Title: CBS domain-containing protein (VIT_06s0004g08460) in Vitis vinifera [D7SJF5]

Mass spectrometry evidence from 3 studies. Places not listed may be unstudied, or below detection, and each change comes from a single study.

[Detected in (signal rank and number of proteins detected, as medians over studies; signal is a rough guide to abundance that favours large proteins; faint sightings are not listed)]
- leaf petiole  rank 29 of 3900 (1 study)
- leaf petiole (Vitis vinifera with Grapevine red blotch virus)  rank 38 of 4000 (1 study)
- berry skin (Vitis vinifera with Vitis labrusca)  rank 59 of 820 (1 study)
- berry skin  rank 68 of 1000 (1 study)
- berry skin (Vitis vinifera with Vitis berlandieri with Vitis riparia)  rank 69 of 1000 (1 study)
- leaf (Vitis vinifera with Grapevine red blotch virus)  rank 200 of 3000 (1 study)
- leaf  rank 200 of 2900 (1 study)
- berry mesocarp  rank 270 of 1400 (1 study)
- young leaf  rank 420 of 2400 (1 study)
- young leaf (Vitis vinifera with Grapevine red blotch virus)  rank 480 of 2400 (1 study)